Gm6710 Predicted gene 14391, Mus musculus

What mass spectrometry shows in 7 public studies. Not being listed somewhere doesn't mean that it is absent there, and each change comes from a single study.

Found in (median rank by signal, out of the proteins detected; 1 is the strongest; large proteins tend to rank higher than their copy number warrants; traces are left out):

  gastruloids	#2800 of 5500 (1 study)
  preMegE bone marrow progenitors	#2600 of 4200 (1 study)
  preCFU-E bone marrow progenitors	#2900 of 4400 (1 study)
  embryo	#4000 of 5700 (1 study)
  Th2 cells	#4700 of 7200 (1 study)

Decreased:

  120 h vs 0 h — mouse embryonic stem cell-derived gastruloids — 1.9× (n=3)

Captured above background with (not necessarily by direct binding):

  TAF3 reader-BASU pull-down vs nuclear BASU alone — streptavidin pull-downs of nuclear lysates from mouse embryonic stem cells expressing BASU-tagged constructs — quantified only in TAF3 reader (n=4)
  H3K9me3-targeted ProtA-Turbo vs IgG-targeted control, in Suv39h wild-type cells — streptavidin pull-downs after antibody-targeted ProtA-Turbo biotinylation in mouse embryonic stem cells — 2.7× (n=2)
  TRF2 ChIP vs IgG ChIP — ChIP pull-downs of crosslinked chromatin from mouse R1E embryonic stem cells — 3.2× (n=4)

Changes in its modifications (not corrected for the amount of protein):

  S70 phosphorylation (A2ART0): etoposide (0.5 µM, 4 h) vs untreated — mouse embryonic stem cells grown in SILAC medium — 2.6× lower (n=2)